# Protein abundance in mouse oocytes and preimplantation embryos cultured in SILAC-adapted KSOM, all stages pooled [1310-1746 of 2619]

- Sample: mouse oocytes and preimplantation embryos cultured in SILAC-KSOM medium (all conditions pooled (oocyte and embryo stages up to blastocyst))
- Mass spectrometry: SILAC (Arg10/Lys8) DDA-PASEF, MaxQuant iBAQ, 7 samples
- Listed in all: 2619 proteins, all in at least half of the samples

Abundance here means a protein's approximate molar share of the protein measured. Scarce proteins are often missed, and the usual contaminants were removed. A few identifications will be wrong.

Rank	Gene	Protein	Amount (ppm)	Found in
1310	Gale	UDP-glucose 4-epimerase	66	6/7
1311	Rab9a	Ras-related protein Rab-9A	66	7/7
1312	Mest	Mesoderm-specific transcript protein	66	5/7
1313	Osbpl8	Oxysterol-binding protein-related protein 8	66	7/7
1314	Mcm4	DNA replication licensing factor MCM4	66	7/7
1315	Rmdn1	Regulator of microtubule dynamics protein 1	65	6/7
1316	Lamp2	Lysosome-associated membrane glycoprotein 2	65	5/7
1317	Ndufs2	NADH dehydrogenase [ubiquinone] iron-sulfur protein 2, mitochondrial	65	7/7
1318	Ppp6c	Serine/threonine-protein phosphatase 6 catalytic subunit	65	7/7
1319	Dpm3	Dolichol-phosphate mannosyltransferase subunit 3	65	4/7
1320	Nomo1	BOS complex subunit NOMO1	65	7/7
1321	Kdm2b	Lysine-specific demethylase 2B	65	7/7
1322	Por	NADPH--cytochrome P450 reductase	64	7/7
1323	Anxa1	Annexin A1	64	7/7
1324	Clptm1	Putative lipid scramblase CLPTM1	64	7/7
1325	Ctsa	Lysosomal protective protein	64	4/7
1326	Gnpat	Dihydroxyacetone phosphate acyltransferase	64	6/7
1327	Rab27a	Ras-related protein Rab-27A	64	5/7
1328	Khdc1a	KH homology domain-containing protein 1A	64	6/7
1329	Trip12	E3 ubiquitin-protein ligase TRIP12	63	7/7
1330	H1.8	Histone H1.8	63	7/7
1331	Rps6ka1	Ribosomal protein S6 kinase alpha-1	63	7/7
1332	Fbxo7	F-box only protein 7	63	6/7
1333	Dhx15	ATP-dependent RNA helicase DHX15	63	7/7
1334	Naalad2	N-acetylated-alpha-linked acidic dipeptidase 2	63	7/7
1335	Asf1a	Histone chaperone ASF1A	63	4/7
1336	Gstz1	Maleylacetoacetate isomerase	63	7/7
1337	Prkag1	5'-AMP-activated protein kinase subunit gamma-1	63	7/7
1338	Rhot2	Mitochondrial Rho GTPase 2	63	7/7
1339	Fubp1	Far upstream element-binding protein 1	63	7/7
1340	Faim	Fas apoptotic inhibitory molecule 1	62	7/7
1341	Snrnp70	U1 small nuclear ribonucleoprotein 70 kDa	62	5/7
1342	Ddx21	Nucleolar RNA helicase 2	62	4/7
1343	Osbp	Oxysterol-binding protein 1	62	6/7
1344	Farsa	Phenylalanine--tRNA ligase alpha subunit	62	7/7
1345	Sco1	Protein SCO1 homolog, mitochondrial	62	7/7
1346	Nudt3	Diphosphoinositol polyphosphate phosphohydrolase 1	62	7/7
1347	Cars1	Cysteine--tRNA ligase, cytoplasmic	62	7/7
1348	Depdc7	DEP domain-containing protein 7	62	7/7
1349	Sec31a	Protein transport protein Sec31A	61	7/7
1350	Tra2b	Transformer-2 protein homolog beta	61	4/7
1351	Psmd13	26S proteasome non-ATPase regulatory subunit 13	61	7/7
1352	Mrpl57	Large ribosomal subunit protein mL63	61	4/7
1353	Supt16h	FACT complex subunit SPT16	61	7/7
1354	Tmem165	Putative divalent cation/proton antiporter TMEM165	61	6/7
1355	Lancl2	LanC-like protein 2	61	7/7
1356	Rad51	DNA repair protein RAD51 homolog 1	61	7/7
1357	Mthfd1l	Monofunctional C1-tetrahydrofolate synthase, mitochondrial	61	7/7
1358	Rangap1	Ran GTPase-activating protein 1	61	5/7
1359	Sacm1l	Phosphatidylinositol-3-phosphatase SAC1	61	7/7
1360	Nrdc	Nardilysin	60	7/7
1361	Tsfm	Elongation factor Ts, mitochondrial	60	7/7
1362	Ap1m2	AP-1 complex subunit mu-2	60	7/7
1363	Erlin2	Erlin-2	60	7/7
1364	Pik3r4	Phosphoinositide 3-kinase regulatory subunit 4	59	6/7
1365	Rbbp4	Histone-binding protein RBBP4	59	5/7
1366	Csnk2b	Casein kinase II subunit beta	59	4/7
1367	Fdx2	Ferredoxin-2, mitochondrial	59	7/7
1368	Nudt21	Cleavage and polyadenylation specificity factor subunit 5	59	6/7
1369	Rab5a	Ras-related protein Rab-5A	59	7/7
1370	Hmbs	Porphobilinogen deaminase	59	7/7
1371	Mtap	S-methyl-5'-thioadenosine phosphorylase	59	6/7
1372	Ndufa6	NADH dehydrogenase [ubiquinone] 1 alpha subcomplex subunit 6	59	6/7
1373	Golm1	Golgi membrane protein 1	59	6/7
1374	Ngly1	Peptide-N(4)-(N-acetyl-beta-glucosaminyl)asparagine amidase	59	5/7
1375	Atxn2l	Ataxin-2-like protein	59	6/7
1376	Eif4h	Eukaryotic translation initiation factor 4H	58	6/7
1377	Dtymk	Thymidylate kinase	58	7/7
1378	Meak7	MTOR-associated protein MEAK7	58	6/7
1379	Cnot9	CCR4-NOT transcription complex subunit 9	58	6/7
1380	Oog2	Oogenesin-2	58	6/7
1381	Abhd11	sn-1-specific diacylglycerol lipase ABHD11	58	7/7
1382	Mtnd4	NADH-ubiquinone oxidoreductase chain 4	58	7/7
1383	Dcaf8	DDB1- and CUL4-associated factor 8	58	7/7
1384	Wars1	Tryptophan--tRNA ligase, cytoplasmic	58	7/7
1385	Ddhd1	Phospholipase DDHD1	58	5/7
1386	Dnpep	Aspartyl aminopeptidase	58	7/7
1387	Hccs	Holocytochrome c-type synthase	58	7/7
1388	Mcm3	DNA replication licensing factor MCM3	58	7/7
1389	Pisd	Phosphatidylserine decarboxylase proenzyme, mitochondrial	58	7/7
1390	Ttc33	Tetratricopeptide repeat protein 33	57	7/7
1391	Akirin2	Akirin-2	57	4/7
1392	Rps11	Small ribosomal subunit protein uS17	57	5/7
1393	Tiprl	TIP41-like protein	56	7/7
1394	Nmral1	NmrA-like family domain-containing protein 1	56	6/7
1395	Nudt14	Uridine diphosphate glucose pyrophosphatase NUDT14	56	5/7
1396	Prkab1	5'-AMP-activated protein kinase subunit beta-1	56	7/7
1397	Cenpf	Centromere protein F	56	7/7
1398	Vps4a	Vacuolar protein sorting-associated protein 4A	56	7/7
1399	Psmg4	Proteasome assembly chaperone 4	55	7/7
1400	Rexo2	Oligoribonuclease, mitochondrial	55	6/7
1401	Hdac6	Protein deacetylase HDAC6	55	7/7
1402	Cnot11	CCR4-NOT transcription complex subunit 11	55	7/7
1403	Sec11a	Signal peptidase complex catalytic subunit SEC11A	55	7/7
1404	Srp68	Signal recognition particle subunit SRP68	55	7/7
1405	Prkar2a	cAMP-dependent protein kinase type II-alpha regulatory subunit	55	7/7
1406	Scyl2	SCY1-like protein 2	55	7/7
1407	Pramel32	PRAME like 32	55	5/7
1408	Mars1	Methionine--tRNA ligase, cytoplasmic	55	7/7
1409	Dpp3	Dipeptidyl peptidase 3	55	7/7
1410	Hras/Nras	GTPase HRas	55	7/7
1411	Kctd5	BTB/POZ domain-containing protein KCTD5	55	6/7
1412	Racgap1	Rac GTPase-activating protein 1	55	7/7
1413	Mindy1	Ubiquitin carboxyl-terminal hydrolase MINDY-1	55	6/7
1414	Diablo	Diablo IAP-binding mitochondrial protein	55	7/7
1415	Flna	Filamin-A	55	7/7
1416	Slc25a14	Brain mitochondrial carrier protein 1	54	7/7
1417	Pdk3	[Pyruvate dehydrogenase (acetyl-transferring)] kinase isozyme 3, mitochondrial	54	7/7
1418	Eif2b3	Translation initiation factor eIF2B subunit gamma	54	7/7
1419	Psmd8	26S proteasome non-ATPase regulatory subunit 8	54	6/7
1420	Alyref	THO complex subunit 4	54	6/7
1421	Dgat1	Diacylglycerol O-acyltransferase 1	54	6/7
1422	Csde1	Cold shock domain-containing protein E1	54	6/7
1423	Aida	Axin interactor, dorsalization-associated protein	53	7/7
1424	Agps	Alkyldihydroxyacetonephosphate synthase, peroxisomal	53	7/7
1425	Zfpl1	Zinc finger protein-like 1	53	6/7
1426	Get4	Golgi to ER traffic protein 4 homolog	53	7/7
1427	Impdh1	Inosine-5'-monophosphate dehydrogenase 1	53	7/7
1428	Septin11	Septin-11	53	7/7
1429	Glul	Glutamine synthetase	53	6/7
1430	Spcs2	Signal peptidase complex subunit 2	53	6/7
1431	Gfm1	Elongation factor G, mitochondrial	53	7/7
1432	Ttc5	Tetratricopeptide repeat protein 5	53	6/7
1433	Ctnnd1	Catenin delta-1	53	7/7
1434	Ndufs8	NADH dehydrogenase [ubiquinone] iron-sulfur protein 8, mitochondrial	52	6/7
1435	Pdp1	[Pyruvate dehydrogenase [acetyl-transferring]]-phosphatase 1, mitochondrial	52	7/7
1436	U2af2	Splicing factor U2AF 65 kDa subunit	52	5/7
1437	Capn1	Calpain-1 catalytic subunit	52	7/7
1438	Gna11	Guanine nucleotide-binding protein subunit alpha-11	52	7/7
1439	Hmga2	High mobility group protein HMGI-C	52	4/7
1440	Gart	Trifunctional purine biosynthetic protein adenosine-3	52	7/7
1441	Naa30	N-alpha-acetyltransferase 30	52	6/7
1442	Eif2a	Eukaryotic translation initiation factor 2A	52	7/7
1443	Mlycd	Malonyl-CoA decarboxylase, mitochondrial	52	7/7
1444	Psmb6	Proteasome subunit beta type-6	52	7/7
1445	Epb41l5	Band 4.1-like protein 5	52	7/7
1446	Ap2s1	AP-2 complex subunit sigma	51	5/7
1447	Trip13	Pachytene checkpoint protein 2 homolog	51	7/7
1448	Picalm	Phosphatidylinositol-binding clathrin assembly protein	51	7/7
1449	Phf1	PHD finger protein 1	51	7/7
1450	Gins3	DNA replication complex GINS protein PSF3	51	6/7
1451	Rps16	Small ribosomal subunit protein uS9	51	7/7
1452	Lmna	Prelamin-A/C	51	7/7
1453	Luc7l3	Luc7-like protein 3	51	7/7
1454	Caprin1	Caprin-1	51	4/7
1455	Nup35	Nucleoporin NUP35	51	4/7
1456	Hnrnpu	Heterogeneous nuclear ribonucleoprotein U	51	7/7
1457	Ndufaf4	NADH dehydrogenase [ubiquinone] 1 alpha subcomplex assembly factor 4	51	7/7
1458	Ddi2	Protein DDI1 homolog 2	51	7/7
1459	Sar1b	Small COPII coat GTPase SAR1B	50	4/7
1460	Apip	Methylthioribulose-1-phosphate dehydratase	50	5/7
1461	Rdh11	Retinol dehydrogenase 11	50	7/7
1462	Pi4k2a	Phosphatidylinositol 4-kinase type 2-alpha	50	6/7
1463	Lgals3	Galectin-3	50	7/7
1464	Ndufb6	NADH dehydrogenase [ubiquinone] 1 beta subcomplex subunit 6	50	5/7
1465	Hmgb3	High mobility group protein B3	50	4/7
1466	Nae1	NEDD8-activating enzyme E1 regulatory subunit	50	7/7
1467	Crkl	Crk-like protein	50	6/7
1468	Golga5	Golgin subfamily A member 5	50	7/7
1469	Psat1	Phosphoserine aminotransferase	50	4/7
1470	Nrbp1	Nuclear receptor-binding protein	50	6/7
1471	Rbpms2	RNA-binding protein with multiple splicing 2	50	4/7
1472	Fut11	GDP-fucose protein O-fucosyltransferase 4	50	5/7
1473	Arpc1a	Actin-related protein 2/3 complex subunit 1A	50	7/7
1474	Acly	ATP-citrate synthase	49	7/7
1475	Ugp2	UTP--glucose-1-phosphate uridylyltransferase	49	7/7
1476	Idi1	Isopentenyl-diphosphate Delta-isomerase 1	49	6/7
1477	Flad1	FAD synthase	49	7/7
1478	Nhlrc2	NHL repeat-containing protein 2	49	7/7
1479	Enoph1	Enolase-phosphatase E1	49	7/7
1480	Kiaa2013	Uncharacterized protein KIAA2013	49	6/7
1481	Twf2	Twinfilin-2	49	7/7
1482	Thumpd1	THUMP domain-containing protein 1	48	6/7
1483	Abhd10	Palmitoyl-protein thioesterase ABHD10, mitochondrial	48	7/7
1484	Rabggtb	Geranylgeranyl transferase type-2 subunit beta	48	5/7
1485	Aldh16a1	Aldehyde dehydrogenase family 16 member A1	48	7/7
1486	Bax	Apoptosis regulator BAX	48	6/7
1487	Apool	MICOS complex subunit Mic27	48	7/7
1488	Adrm1	Proteasomal ubiquitin receptor ADRM1	48	6/7
1489	Acsl4	Long-chain-fatty-acid--CoA ligase 4	48	7/7
1490	Cat	Catalase	48	7/7
1491	Cyth2	Cytohesin-2	48	6/7
1492	Cpa1	Carboxypeptidase A1	48	5/7
1493	Pdia5	Protein disulfide-isomerase A5	48	5/7
1494	Ensa	Alpha-endosulfine	48	4/7
1495	Prodh	Proline dehydrogenase 1, mitochondrial	48	7/7
1496	Comtd1	Catechol O-methyltransferase domain-containing protein 1	48	7/7
1497	Ndufaf6	NADH dehydrogenase (ubiquinone) complex I, assembly factor 6	48	6/7
1498	Pak1	Serine/threonine-protein kinase PAK 1	48	6/7
1499	Sgta	Small glutamine-rich tetratricopeptide repeat-containing protein alpha	48	5/7
1500	Lrrc40	Leucine-rich repeat-containing protein 40	47	7/7
1501	Luc7l2	Putative RNA-binding protein Luc7-like 2	47	7/7
1502	Cox6b1	Cytochrome c oxidase subunit 6B1	47	4/7
1503	Pole4	DNA polymerase epsilon subunit 4	47	4/7
1504	Mlec	Malectin	47	6/7
1505	Pan3	PAN2-PAN3 deadenylation complex subunit Pan3	47	6/7
1506	Prkaa1	5'-AMP-activated protein kinase catalytic subunit alpha-1	47	7/7
1507	Tarbp2	RISC-loading complex subunit TARBP2	46	7/7
1508	Ppp6r3	Serine/threonine-protein phosphatase 6 regulatory subunit 3	46	7/7
1509	Grb2	Growth factor receptor-bound protein 2	46	5/7
1510	Faf2	FAS-associated factor 2	46	7/7
1511	Acad10	Acyl-CoA dehydrogenase family member 10	46	7/7
1512	Pmpca	Mitochondrial-processing peptidase subunit alpha	46	7/7
1513	Scrn2	Secernin-2	46	7/7
1514	Lamtor2	Ragulator complex protein LAMTOR2	46	5/7
1515	Celf1	CUGBP Elav-like family member 1	46	6/7
1516	Fxn	Frataxin, mitochondrial	46	6/7
1517	Apoe	Apolipoprotein E	45	5/7
1518	Nudt8	Mitochondrial coenzyme A diphosphatase NUDT8	45	6/7
1519	Tfb1m	Dimethyladenosine transferase 1, mitochondrial	45	7/7
1520	Hectd1	E3 ubiquitin-protein ligase HECTD1	45	7/7
1521	Sil1	Nucleotide exchange factor SIL1	45	6/7
1522	Mat1a	S-adenosylmethionine synthase isoform type-1	45	4/7
1523	Coq3	Ubiquinone biosynthesis O-methyltransferase, mitochondrial	45	7/7
1524	Tcl1b4	Protein TCL1B4	45	4/7
1525	Eif4b	Eukaryotic translation initiation factor 4B	45	7/7
1526	Ube2c	Ubiquitin-conjugating enzyme E2 C	45	4/7
1527	Rnf25	E3 ubiquitin-protein ligase RNF25	45	6/7
1528	Ern1	Serine/threonine-protein kinase/endoribonuclease IRE1	45	7/7
1529	Uxs1	UDP-glucuronic acid decarboxylase 1	45	7/7
1530	Fip1l1	Pre-mRNA 3'-end-processing factor FIP1	44	6/7
1531	Mtfr2	Mitochondrial fission regulator 2	44	6/7
1532	Snx18	Sorting nexin-18	44	6/7
1533	Vcpkmt	Protein N-lysine methyltransferase METTL21D	44	6/7
1534	Srsf2	Serine/arginine-rich splicing factor 2	44	5/7
1535	Ipcef1	Interactor protein for cytohesin exchange factors 1	44	6/7
1536	Trnt1	CCA tRNA nucleotidyltransferase 1, mitochondrial	44	7/7
1537	Txnl4a	Thioredoxin-like protein 4A	44	6/7
1538	Gfus	GDP-L-fucose synthase	44	7/7
1539	Hmg20a	High mobility group protein 20A	44	6/7
1540	Acat2	Acetyl-CoA acetyltransferase, cytosolic	44	6/7
1541	Hm13	Signal peptide peptidase	43	5/7
1542	Dcps	m7GpppX diphosphatase	43	6/7
1543	Slc12a7	Solute carrier family 12 member 7	43	7/7
1544	Tial1	Nucleolysin TIAR	43	6/7
1545	Rnmt	mRNA cap guanine-N(7) methyltransferase	43	6/7
1546	Gdf9	Growth/differentiation factor 9	43	6/7
1547	Lrr1	Leucine-rich repeat protein 1	43	6/7
1548	Vps33b	Vacuolar protein sorting-associated protein 33B	43	6/7
1549	Med30	Mediator of RNA polymerase II transcription subunit 30	43	4/7
1550	Ptrhd1	Putative peptidyl-tRNA hydrolase PTRHD1	43	6/7
1551	Atg4b	Cysteine protease ATG4B	43	6/7
1552	Nopchap1	NOP protein chaperone 1	42	5/7
1553	Isoc1	Isochorismatase domain-containing protein 1	42	7/7
1554	Dnajb6	DnaJ homolog subfamily B member 6	42	4/7
1555	Pip4k2c	Phosphatidylinositol 5-phosphate 4-kinase type-2 gamma	42	7/7
1556	Ppm1h	Protein phosphatase 1H	42	5/7
1557	Hdhd5	Haloacid dehalogenase-like hydrolase domain-containing 5	42	6/7
1558	Ptges2	Prostaglandin E synthase 2	42	7/7
1559	Sptan1	Spectrin alpha chain, non-erythrocytic 1	41	7/7
1560	Ppox	Protoporphyrinogen oxidase	41	7/7
1561	Vars1	Valine--tRNA ligase	41	7/7
1562	Pdcd2l	Programmed cell death protein 2-like	41	5/7
1563	Psmd4	26S proteasome non-ATPase regulatory subunit 4	41	7/7
1564	Zc3h15	Zinc finger CCCH domain-containing protein 15	41	5/7
1565	Ugdh	UDP-glucose 6-dehydrogenase	41	7/7
1566	Creld2	Protein disulfide isomerase Creld2	41	5/7
1567	Napg	Gamma-soluble NSF attachment protein	41	7/7
1568	Rpl24	Large ribosomal subunit protein eL24	41	4/7
1569	Pls3	Plastin-3	41	4/7
1570	Srp54	Signal recognition particle subunit SRP54	41	5/7
1571	Slc25a10	Mitochondrial dicarboxylate carrier	41	6/7
1572	Mtch1	Mitochondrial carrier homolog 1	41	7/7
1573	Umps	Uridine 5'-monophosphate synthase	41	7/7
1574	Cep55	Centrosomal protein of 55 kDa	41	6/7
1575	Ythdf2	YTH domain-containing family protein 2	41	6/7
1576	Zbtb8os	Protein archease	41	4/7
1577	Nup205	Nucleoporin 205	40	7/7
1578	Cgn	Cingulin	40	7/7
1579	Hnrnpm	Heterogeneous nuclear ribonucleoprotein M	40	6/7
1580	Tmem181a	Transmembrane protein 181A	40	7/7
1581	Hint3	Adenosine 5'-monophosphoramidase HINT3	40	6/7
1582	Pter	N-acetyltaurine hydrolase	40	6/7
1583	Pgam5	Serine/threonine-protein phosphatase PGAM5, mitochondrial	40	6/7
1584	Drap1	Dr1-associated corepressor	40	4/7
1585	Ogfod3	2-oxoglutarate and iron-dependent oxygenase domain-containing protein 3	40	6/7
1586	Nup85	Nuclear pore complex protein Nup85	40	7/7
1587	Vamp8	Vesicle-associated membrane protein 8	40	6/7
1588	Nop58	Nucleolar protein 58	40	6/7
1589	Ube3a	Ubiquitin-protein ligase E3A	40	7/7
1590	Sfr1	Swi5-dependent recombination DNA repair protein 1 homolog	39	4/7
1591	Aldh3a2	Aldehyde dehydrogenase family 3 member A2	39	7/7
1592	Api5	Apoptosis inhibitor 5	39	7/7
1593	Ap2a2	AP-2 complex subunit alpha-2	39	7/7
1594	Eef1e1	Eukaryotic translation elongation factor 1 epsilon-1	39	6/7
1595	Ciapin1	Anamorsin	39	7/7
1596	Ski	Ski oncogene	39	7/7
1597	Sf3b3	Splicing factor 3B subunit 3	39	7/7
1598	Nup107	Nuclear pore complex protein Nup107	39	7/7
1599	Nup133	Nuclear pore complex protein Nup133	39	7/7
1600	Rubcn	Run domain Beclin-1-interacting and cysteine-rich domain-containing protein	39	6/7
1601	Arfgap3	ADP-ribosylation factor GTPase-activating protein 3	38	6/7
1602	Lbr	Delta(14)-sterol reductase LBR	38	7/7
1603	Rae1	mRNA export factor	38	6/7
1604	Rabggta	Geranylgeranyl transferase type-2 subunit alpha	38	6/7
1605	Dkc1	H/ACA ribonucleoprotein complex subunit DKC1	38	7/7
1606	Actl6a	Actin-like protein 6A	38	5/7
1607	Decr1	2,4-dienoyl-CoA reductase [(3E)-enoyl-CoA-producing], mitochondrial	38	7/7
1608	Tm9sf3	Transmembrane 9 superfamily member 3	38	7/7
1609	Cryz	Quinone oxidoreductase	38	7/7
1610	Gga3	ADP-ribosylation factor-binding protein GGA3	38	7/7
1611	Rps26	Small ribosomal subunit protein eS26	38	6/7
1612	Ogt	UDP-N-acetylglucosamine--peptide N-acetylglucosaminyltransferase 110 kDa subunit	38	7/7
1613	Mindy3	Ubiquitin carboxyl-terminal hydrolase MINDY-3	38	6/7
1614	Preb	Guanine nucleotide-exchange factor SEC12	38	7/7
1615	Nploc4	Nuclear protein localization protein 4 homolog	38	7/7
1616	Gcnt4	Beta-1,3-galactosyl-O-glycosyl-glycoprotein beta-1,6-N-acetylglucosaminyltransferase 4	38	6/7
1617	Vti1a	Vesicle transport through interaction with t-SNAREs homolog 1A	38	6/7
1618	Rnf14	E3 ubiquitin-protein ligase RNF14	38	7/7
1619	Cstf2/Cstf2t	Cleavage stimulation factor subunit 2	37	5/7
1620	Ppp4c	Serine/threonine-protein phosphatase 4 catalytic subunit	37	5/7
1621	Pip4k2a	Phosphatidylinositol 5-phosphate 4-kinase type-2 alpha	37	6/7
1622	Tusc3	Dolichyl-diphosphooligosaccharide--protein glycosyltransferase subunit TUSC3	37	5/7
1623	Fars2	Phenylalanine--tRNA ligase, mitochondrial	37	5/7
1624	Mrpl12	Large ribosomal subunit protein bL12m	37	4/7
1625	Scamp1	Secretory carrier-associated membrane protein 1	37	5/7
1626	Ccdc47	PAT complex subunit CCDC47	37	5/7
1627	Blvra	Biliverdin reductase A	37	6/7
1628	Bmp15	Bone morphogenetic protein 15	37	5/7
1629	Anxa5	Annexin A5	37	7/7
1630	Wdr48	WD repeat-containing protein 48	37	7/7
1631	Elmod2	ELMO domain-containing protein 2	37	6/7
1632	Sec24c	SEC24 homolog C, COPII coat complex component	37	7/7
1633	Ergic2	Endoplasmic reticulum-Golgi intermediate compartment protein 2	37	6/7
1634	Nudt9	ADP-ribose pyrophosphatase, mitochondrial	37	7/7
1635	Bcl2l13	Bcl-2-like protein 13	37	5/7
1636	Mavs	Mitochondrial antiviral-signaling protein	37	7/7
1637	Hnrnph3	Heterogeneous nuclear ribonucleoprotein H3	36	7/7
1638	Dera	Deoxyribose-phosphate aldolase	36	6/7
1639	Plec	Plectin	36	7/7
1640	Matr3	Matrin-3	36	5/7
1641	Arpc5	Actin-related protein 2/3 complex subunit 5	36	5/7
1642	Haus4	HAUS augmin-like complex subunit 4	36	6/7
1643	Dnajb1	DnaJ homolog subfamily B member 1	36	5/7
1644	Gmfb	Glia maturation factor beta	36	5/7
1645	Ybx3	Y-box-binding protein 3	36	5/7
1646	Gnas	Guanine nucleotide-binding protein G(s) subunit alpha isoforms XLas	36	7/7
1647	Larp4	La-related protein 4	36	4/7
1648	Cuta	Protein CutA	36	4/7
1649	Tk2	Thymidine kinase 2, mitochondrial	35	7/7
1650	Uggt1	UDP-glucose:glycoprotein glucosyltransferase 1	35	6/7
1651	Ttc1	Tetratricopeptide repeat protein 1	35	7/7
1652	Stx2	Syntaxin-2	35	7/7
1653	Mcmbp	Mini-chromosome maintenance complex-binding protein	35	6/7
1654	Mtmr7	Phosphatidylinositol-3-phosphate phosphatase MTMR7	35	6/7
1655	Ythdf3	YTH domain-containing family protein 3	35	5/7
1656	Tax1bp3	Tax1-binding protein 3	35	4/7
1657	Cpne1	Copine-1	35	7/7
1658	Zwilch	Protein zwilch homolog	35	6/7
1659	Natd1	Protein NATD1	35	4/7
1660	Stam2	Signal transducing adapter molecule 2	35	4/7
1661	Agr3	Anterior gradient protein 3	35	4/7
1662	Rnps1	RNA-binding protein with serine-rich domain 1	35	4/7
1663	Pfas	Phosphoribosylformylglycinamidine synthase	35	7/7
1664	Nup98	Nuclear pore complex protein Nup98-Nup96	35	7/7
1665	Rab3il1	Guanine nucleotide exchange factor for Rab-3A	34	6/7
1666	Cyp46a1	Cholesterol 24-hydroxylase	34	4/7
1667	Fkbp8	Peptidyl-prolyl cis-trans isomerase FKBP8	34	6/7
1668	Eps15	Epidermal growth factor receptor substrate 15	34	7/7
1669	Ptpn18	Tyrosine-protein phosphatase non-receptor type 18	34	6/7
1670	Mtmr9	Myotubularin-related protein 9	34	6/7
1671	Eri3	ERI1 exoribonuclease 3	34	7/7
1672	Cnot1	CCR4-NOT transcription complex subunit 1	34	7/7
1673	Pitpnb	Phosphatidylinositol transfer protein beta isoform	34	7/7
1674	Pex5	Peroxisomal targeting signal 1 receptor	34	6/7
1675	Kpna4	Importin subunit alpha-3	34	7/7
1676	Mrrf	Ribosome-recycling factor, mitochondrial	34	4/7
1677	Taf7	Transcription initiation factor TFIID subunit 7	34	7/7
1678	Pmm2	Phosphomannomutase 2	34	6/7
1679	Mcts1/Mcts2	Malignant T-cell-amplified sequence 1	34	6/7
1680	Atp6v1d	V-type proton ATPase subunit D	34	7/7
1681	Ap3d1	AP-3 complex subunit delta-1	34	7/7
1682	Scrn3	Secernin-3	34	5/7
1683	Cnot2	CCR4-NOT transcription complex subunit 2	34	7/7
1684	Wnk1	Serine/threonine-protein kinase WNK1	34	7/7
1685	Ppih	Peptidyl-prolyl cis-trans isomerase H	34	4/7
1686	Akap1	A-kinase anchor protein 1, mitochondrial	34	7/7
1687	Sf3b2	Splicing factor 3B subunit 2	33	7/7
1688	Huwe1	E3 ubiquitin-protein ligase HUWE1	33	7/7
1689	Snd1	Staphylococcal nuclease domain-containing protein 1	33	7/7
1690	Eif4g2	Eukaryotic translation initiation factor 4 gamma 2	33	7/7
1691	Zpr1	Zinc finger protein ZPR1	33	6/7
1692	Fhip1a	FHF complex subunit HOOK-interacting protein 1A	33	6/7
1693	Fam114a2	Protein FAM114A2	33	7/7
1694	Srsf6	Serine/arginine-rich splicing factor 6	33	5/7
1695	Aurka	Aurora kinase A	33	7/7
1696	Mrpl10	Large ribosomal subunit protein uL10m	33	7/7
1697	Dclk2	Serine/threonine-protein kinase DCLK2	33	6/7
1698	Wipi2	WD repeat domain phosphoinositide-interacting protein 2	33	6/7
1699	Ufd1	Ubiquitin recognition factor in ER-associated degradation protein 1	33	7/7
1700	Tpm4	Tropomyosin alpha-4 chain	33	4/7
1701	Msh2	DNA mismatch repair protein Msh2	33	4/7
1702	Pik3cd	Phosphatidylinositol 4,5-bisphosphate 3-kinase catalytic subunit delta isoform	33	6/7
1703	Tsc22d1	TSC22 domain family protein 1	33	5/7
1704	Paip2b	Polyadenylate-binding protein-interacting protein 2B	32	4/7
1705	Nmt1	Glycylpeptide N-tetradecanoyltransferase 1	32	7/7
1706	RtcA	RNA 3'-terminal phosphate cyclase	32	7/7
1707	Ppp6r1	Serine/threonine-protein phosphatase 6 regulatory subunit 1	32	5/7
1708	Ranbp3	Ran-binding protein 3	32	6/7
1709	Slc25a20	Mitochondrial carnitine/acylcarnitine carrier protein	32	6/7
1710	Abcf3	ATP-binding cassette sub-family F member 3	32	7/7
1711	Pip4p1	Type 1 phosphatidylinositol 4,5-bisphosphate 4-phosphatase	32	7/7
1712	Wdr13	WD repeat-containing protein 13	32	5/7
1713	Selenoo	Protein adenylyltransferase SelO, mitochondrial	32	6/7
1714	Macroh2a1	Core histone macro-H2A.1	32	6/7
1715	Rab8a	Ras-related protein Rab-8A	32	5/7
1716	Rab18	Ras-related protein Rab-18	32	4/7
1717	Ermp1	Endoplasmic reticulum metallopeptidase 1	32	7/7
1718	Ap3m1	AP-3 complex subunit mu-1	32	7/7
1719	Bcap29	B-cell receptor-associated protein 29	32	5/7
1720	Msra	Mitochondrial peptide methionine sulfoxide reductase	32	7/7
1721	Man2c1	Alpha-mannosidase 2C1	32	6/7
1722	Bzw1	eIF5-mimic protein 2	32	6/7
1723	Raly	RNA-binding protein Raly	32	4/7
1724	Hsdl2	Hydroxysteroid dehydrogenase-like protein 2	31	7/7
1725	Chmp4b	Charged multivesicular body protein 4b	31	5/7
1726	Specc1l	Cytospin-A	31	5/7
1727	Wdr37	WD repeat-containing protein 37	31	5/7
1728	Prkcd	Protein kinase C delta type	31	6/7
1729	Ppm1a	Protein phosphatase 1A	31	7/7
1730	Snap29	Synaptosomal-associated protein 29	31	7/7
1731	Ehd3	EH domain-containing protein 3	31	6/7
1732	Sf3b1	Splicing factor 3B subunit 1	31	5/7
1733	Safb	Scaffold attachment factor B1	31	7/7
1734	Tecr	Very-long-chain enoyl-CoA reductase	31	5/7
1735	Tuba3a	Tubulin alpha-3 chain	31	7/7
1736	Pnp	Purine nucleoside phosphorylase	31	6/7
1737	Snap23	Synaptosomal-associated protein 23	31	5/7
1738	Lztfl1	Leucine zipper transcription factor-like protein 1	31	5/7
1739	Ubqln2	Ubiquilin-2	31	7/7
1740	Pts	6-pyruvoyl tetrahydrobiopterin synthase	31	5/7
1741	Sptbn1	Spectrin beta chain, non-erythrocytic 1	31	7/7
1742	Vipas39	Spermatogenesis-defective protein 39 homolog	30	6/7
1743	Ndufaf7	Protein arginine methyltransferase NDUFAF7, mitochondrial	30	7/7
1744	Khsrp	Far upstream element-binding protein 2	30	5/7
1745	Fasn	Fatty acid synthase	30	7/7
1746	Parp12	Protein mono-ADP-ribosyltransferase PARP12	30	5/7